**C9H1orf116 (Chromosome 9 C1orf116 homolog), Sus scrofa**

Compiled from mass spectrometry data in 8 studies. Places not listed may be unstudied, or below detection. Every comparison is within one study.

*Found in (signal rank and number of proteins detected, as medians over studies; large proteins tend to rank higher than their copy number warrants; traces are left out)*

• IPEC-J2 cells | rank 160 of 2000 (1 study)
• IPEC-J2 cells (Sus scrofa with Salmonella enterica) | rank 210 of 2100 (1 study)
• lung | rank 1000 of 4600 (1 study)
• anterior pituitary cells | rank 1700 of 6400 (1 study)
• lung lower lobe | rank 1300 of 3200 (1 study)
• lung | rank 1600 of 4200 (2 studies, 640 to 2600)
• lung upper lobe | rank 1400 of 2900 (1 study)
• pancreas | rank 2500 of 6000 (1 study)
• liver | rank 3400 of 5600 (1 study)